== Eif3el1, eukaryotic translation initiation factor 3, subunit E, Rattus norvegicus ==

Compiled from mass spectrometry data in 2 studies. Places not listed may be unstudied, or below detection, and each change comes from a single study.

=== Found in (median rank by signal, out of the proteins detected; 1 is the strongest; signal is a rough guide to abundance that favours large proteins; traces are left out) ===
- left atrium | no. 1300 of 5600 (1 study)
- right atrium | no. 1300 of 5700 (1 study)
- left ventricle | no. 1300 of 5400 (1 study)
- right ventricle | no. 1600 of 5300 (1 study)
- bone marrow mesenchymal stromal cells | no. 2300 of 7300 (1 study)